Alpha/beta hydrolase fold-3 domain-containing protein (afmd-2) in Caenorhabditis elegans

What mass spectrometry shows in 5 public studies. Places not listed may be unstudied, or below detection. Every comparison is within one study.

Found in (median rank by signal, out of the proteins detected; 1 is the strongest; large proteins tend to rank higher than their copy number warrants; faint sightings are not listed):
* dauer larva — rank 1300 of 3100 (1 study)
* whole organism — rank 3200 of 5100 (2 studies, 2900 to 3600)

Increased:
* added Sip1 vs no added chaperone [insoluble fraction of lysate from non-synchronized hsp-17 deletion Caenorhabditis elegans heated at 37 °C]: 1.5× (n=4)
* daf-2(e1370) vs wild type, both at day 15 of adulthood [whole adult C. elegans worms]: quantified only in daf-2 day 15 (n=4)